Nop9 – NOP9 nucleolar protein, Rattus norvegicus [D3ZKI9]

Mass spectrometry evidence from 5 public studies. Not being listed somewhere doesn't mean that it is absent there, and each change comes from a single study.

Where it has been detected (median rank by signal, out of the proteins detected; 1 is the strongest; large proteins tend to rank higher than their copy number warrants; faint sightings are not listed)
  heart primordium: #3000 of 7200 (1 study)
  primitive heart tube: #3600 of 7100 (1 study)
  NR8383 cells: #3900 of 6000 (1 study)
  cultured neuronal cells: #4200 of 6300 (1 study)
  INS-1E cells: #7000 of 10000 (1 study)

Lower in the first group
  membrane-enriched fraction of rat L6 myoblast cell line differentiated into myotubes; 7-day myotubes vs undifferentiated myoblasts: 1.4x (n=3)

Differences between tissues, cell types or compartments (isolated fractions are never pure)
  Rattus norvegicus INS-1E cells; membrane fraction vs total lysate: 2.2x higher (n=3)